**Dm_2L:23546 – Uncharacterized protein, isoform E in Drosophila melanogaster**

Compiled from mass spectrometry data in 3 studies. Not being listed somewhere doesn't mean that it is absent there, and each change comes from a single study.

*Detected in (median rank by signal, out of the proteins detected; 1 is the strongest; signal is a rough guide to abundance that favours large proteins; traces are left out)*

testis  #2700 of 5700 (1 study)

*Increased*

P. entomophila infection (16 h) vs uninfected [dissected guts of adult female Drosophila melanogaster]: 2.9-fold (n=5)

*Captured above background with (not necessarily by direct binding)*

active TurboID-Rab2 Q65L vs inactive TurboID-Rab2 S20N [streptavidin pull-downs of biotinylated proteins from flies with pan-neuronal expression of TurboID-Rab2]: 18-fold (n=4)